## ABTB1 (Ankyrin repeat and BTB/POZ domain-containing protein 1), Homo sapiens [Q969K4]

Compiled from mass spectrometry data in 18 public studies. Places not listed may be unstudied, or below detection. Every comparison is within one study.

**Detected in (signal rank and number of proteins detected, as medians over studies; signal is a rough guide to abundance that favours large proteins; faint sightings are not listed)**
- skeletal muscle fibers [no. 740 of 1500 (2 studies, 580 to 900)]
- PEO1 cells [no. 2500 of 6300 (1 study)]
- THP-1 macrophages [no. 4600 of 7100 (1 study)]
- MM.1S cells [no. 4900 of 8300 (1 study)]
- THP-1 macrophages (Homo sapiens with Vaccinia virus) [no. 4900 of 7200 (1 study)]
- OVCAR-3 cells [no. 5000 of 7300 (1 study)]

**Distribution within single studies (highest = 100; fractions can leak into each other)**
- HCC1143 cells 100, SUM149PT cells 96, BT-20 cells 60, MDA-MB-157 cells 59, down to T47D cells 32
- PEER cells 100, MHH-CALL-4 cells 87, HPB-ALL cells 86, KOPN-8 cells 86, down to Jurkat cells 23

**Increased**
- gefitinib (24 h) vs untreated, both with control siRNA, in human A431 epidermoid carcinoma cells: 1.4-fold (n=3)
- gefitinib (48 h) vs untreated, both with control siRNA, in human A431 epidermoid carcinoma cells: 2-fold (n=3)
- gefitinib (48 h) vs untreated, both with BCL6 siRNA, in human A431 epidermoid carcinoma cells: 1.6-fold (n=3)
- Torin vs DMSO, in cultured human cells (FamB set): 1.5-fold (n=4)
- WEHI-092 (10 µM, 6 h) vs DMSO, in human DLD-1 colorectal cancer cells: quantified only in WEHI-092 6 h (n=5)
- WEHI-092 (6 h) vs DMSO, in human DLD-1 colorectal adenocarcinoma cells: quantified only in WEHI-092 6 h (n=5)
- palbociclib (7 days) vs DMSO, in serum-containing medium, in human MDA-MB-231 breast cancer cells: 1.5-fold (n=2)
- palbociclib (7 days) vs DMSO, serum-free medium for the last 24 h, in human MDA-MB-231 breast cancer cells: 1.3-fold (n=3)
- 100 nM crenolanib vs DMSO control, in human MOLM-14 acute myeloid leukemia cells: 1.5-fold (n=3)
- IFN-γ (48 h) vs no IFN-γ, both with PTP4A1 siRNA, in human NCI-H1944 lung adenocarcinoma cells: 1.4-fold (n=3)
- triciribine (24 h) vs DMSO (24 h), in human P12-ICHIKAWA T-cell acute lymphoblastic leukemia cells: 1.4-fold (n=4)
- CTCF degradation by IAA (24 h) vs untreated, in human SEM B-cell acute lymphoblastic leukemia cells carrying an auxin-inducible degron on CTCF: 1.4-fold (n=3)

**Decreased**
- ancestral SARS-CoV-2 (7 days) vs UV-inactivated ancestral virus, in human Calu-3 lung adenocarcinoma cells: 1.4-fold (n=3)
- ancestral SARS-CoV-2 (7 days) vs not infected, in human Calu-3 lung adenocarcinoma cells: 1.4-fold (n=3)
- alpha variant SARS-CoV-2 (7 days) vs not infected, in human Calu-3 lung adenocarcinoma cells: 1.4-fold (n=3)
- iPSC 201B7 vs parental dermal fibroblasts, in human induced pluripotent stem cells 201B7 vs human dermal fibroblasts HDF1388 in culture: quantified only in Fibroblasts (n=3)
- erdafitinib-resistant vs parental, in human JMSU1 bladder cancer cells: 1.9-fold (n=3)
- wheldone (1 µM, 24 h) vs DMSO, in human OV231 ovarian cancer cells: 1.5-fold (n=3)